**ATAB2 – Protein TAB2 homolog, chloroplastic in Arabidopsis thaliana**

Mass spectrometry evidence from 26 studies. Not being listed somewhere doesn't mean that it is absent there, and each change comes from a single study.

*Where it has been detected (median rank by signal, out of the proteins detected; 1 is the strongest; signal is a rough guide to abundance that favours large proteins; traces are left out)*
leaf [no. 1500 of 3100 (3 studies, 1100 to 1800)]
shoot [no. 1900 of 4100 (4 studies, 1200 to 2600)]
rosette [no. 2100 of 4600 (2 studies, 1800 to 2400)]
seedling [no. 2300 of 4900 (11 studies, middle half 1900 to 2700)]
whole plant [no. 2700 of 5600 (4 studies, 2200 to 6000)]

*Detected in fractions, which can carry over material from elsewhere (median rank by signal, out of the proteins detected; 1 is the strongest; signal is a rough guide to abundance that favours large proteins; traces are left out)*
shoot, thylakoids [no. 660 of 2600 (1 study)]
chloroplasts [no. 1000 of 3700 (1 study)]

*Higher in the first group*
24 h white light vs 0 h (etiolated) [whole seedlings of Arabidopsis thaliana Col-0 grown 3 days in the dark]: 2.2-fold (n=3)
48 h white light vs 0 h (etiolated) [whole seedlings of Arabidopsis thaliana Col-0 grown 3 days in the dark]: 3.2-fold (n=3)
72 h white light vs 0 h (etiolated) [whole seedlings of Arabidopsis thaliana Col-0 grown 3 days in the dark]: 2.8-fold (n=3)
96 h white light vs 0 h (etiolated) [whole seedlings of Arabidopsis thaliana Col-0 grown 3 days in the dark]: 3-fold (n=3)

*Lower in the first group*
gnat7 knockout vs wild type [rosette leaves of 7-week-old Arabidopsis thaliana Col-0 plants grown in short days]: 2.4-fold (n=4)
var1-1 mutant vs wild type, under cold stress at 12 °C [whole Arabidopsis thaliana plants]: 2.7-fold (n=3)
nitrogen starvation vs control with nitrogen [Arabidopsis thaliana Col-0 plants]: 2-fold (n=4)
nitrogen starvation vs control with nitrogen, in atg5 knockout [Arabidopsis thaliana plants]: quantified only in atg5 control (n=4)
carbon starvation vs control with carbon, in atg7 knockout [Arabidopsis thaliana plants]: quantified only in atg7 control (n=4)
nitrogen starvation vs control with nitrogen, in atg7 knockout [Arabidopsis thaliana plants]: quantified only in atg7 control (n=4)
carbon starvation vs control with carbon, in atg8 nine-gene mutant [Arabidopsis thaliana plants]: quantified only in atg8 control (n=4)